**ispH, 4-hydroxy-3-methylbut-2-enyl diphosphate reductase in Escherichia coli**

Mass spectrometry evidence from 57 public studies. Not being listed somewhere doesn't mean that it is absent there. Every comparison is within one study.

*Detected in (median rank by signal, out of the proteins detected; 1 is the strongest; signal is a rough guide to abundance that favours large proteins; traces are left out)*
cultured cells (Escherichia coli with Escherichia virus T7): no. 620 of 2700 (1 study)
cultured cells: no. 790 of 1900 (49 studies, middle half 590 to 960)
biofilm: no. 840 of 2100 (2 studies, 780 to 910)
cultured cells (Escherichia coli with Escherichia phage hildybeyeler): no. 900 of 2400 (1 study)
cultured cells (Escherichia coli with Piromyces finnis): no. 830 of 1600 (1 study)

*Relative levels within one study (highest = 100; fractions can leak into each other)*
fractions of cultured cells: membrane vesicles, gradient fraction 8 100, membrane vesicles, gradient fraction 11 94, membrane vesicles 82, membrane vesicles, gradient fraction 10 70, down to membrane vesicles, gradient fraction 3 25

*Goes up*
Escherichia coli MG1655 cells grown in LB | dnaKJ deletion vs wild type | 1.5-fold (n=2)
Escherichia coli MG1655 cells grown in LB | dnaKJ and lon deletion vs wild type | 1.5-fold (n=2)
Escherichia coli K-12 cells | editing-deficient IleRS vs wild-type IleRS, both with clpB deletion and no added amino acid | 1.8-fold (n=4)
Escherichia coli K-12 cells | editing-deficient IleRS vs wild-type IleRS, both with clpB deletion and valine added | 2.1-fold (n=4)
Escherichia coli K-12 cells | editing-deficient IleRS vs wild-type IleRS, both with clpB deletion and norvaline added | 1.8-fold (n=4)
Escherichia coli W3110 Δrha cells carrying a rhamnose-inducible expression vector, grown in LB | periplasmic hGH production (Hbp signal peptide) vs empty vector | quantified only in Hbp-hGH (n=3)
Escherichia coli W3110 Δrha cells carrying a rhamnose-inducible expression vector, grown in LB | periplasmic hGH production (OmpA signal peptide) vs empty vector | quantified only in OmpA-hGH (n=3)
Escherichia coli K-12 MG1655 cells grown in MOPS glucose minimal medium | aerobic vs anaerobic growth, wild type | 1.6-fold (n=3)
Escherichia coli K-12 cells growing in LB | 90 min outgrowth vs stationary phase (0 min) | 1.8-fold (n=2)
Escherichia coli ATCC 25922 grown to early stationary phase in Mueller-Hinton broth | nitroxoline-resistant mutant M10 vs wild type | 1.6-fold (n=4)
Escherichia coli K-12 MG1655 cultures | 5x rnpA49 amplification vs rnpA49 parent, both at 30 C | 1.5-fold (n=2)

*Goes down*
Escherichia coli K-12 MG1655 cultures | 5x rnpA49 amplification vs rnpA49 parent, both at 40 C | 2-fold (n=2)
soluble fraction of E. coli delta metC cells grown in minimal medium to stationary phase | Resc4 expression vs natural metC expression | 1.6-fold (n=3)

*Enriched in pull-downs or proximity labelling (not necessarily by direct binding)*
probe-labelled Escherichia coli K-12 cells, avidin pull-down | probe A-PM-P2 50 µM vs DMSO | 2.4-fold (n=4)